Metabolites identified in feces of zoo-housed tigers (Panthera tigris)

Fresh tiger feces from a zoo were suspended under anaerobic conditions and analysed by untargeted liquid chromatography–tandem mass spectrometry, with compounds named by spectral library matching. Tigers eat meat, and much of their fecal chemistry comes from bile and from bacteria acting on dietary protein and host compounds.

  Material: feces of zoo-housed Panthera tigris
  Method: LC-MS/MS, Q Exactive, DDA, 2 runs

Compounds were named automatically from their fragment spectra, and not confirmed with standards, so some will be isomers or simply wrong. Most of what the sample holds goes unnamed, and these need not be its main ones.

name	runs found in
12-Ketolithocholic acid	2/2
Citrulline	2/2
Glycyl-phenylalanine	2/2
Lithocholic acid	2/2
Methionine	2/2
N-Acetylphenylalanine	2/2
Pantothenic acid	2/2
Thr-Pro	2/2
Trihydroxycholestanoic acid	2/2
Tyr-C4:0	2/2
Tyrosine	2/2
Val-Tyr	2/2
24-Oxocholesterol	1/2
3a-7,12-Diketo-cholanic acid	1/2
Anserine	1/2
Arginine	1/2
Cholic acid	1/2
Citrulline cholic acid conjugate	1/2
Glu-Tyr	1/2
Glutamic acid	1/2
Histamine	1/2
Methionine sulfoxide	1/2
N-Acetyltryptophan	1/2
N8-Acetylspermidine	1/2
Taurolithocholic acid	1/2
Valine cholic acid conjugate	1/2
Valylproline	1/2

Cholic acid appears alongside bacterially modified bile acids, including lithocholic and 12-ketolithocholic acids and cholic acid conjugated to citrulline or valine. Amino-acid conjugates of bile acids like these are made by gut bacteria. Many of the other compounds are dipeptides and modified amino acids from protein digestion.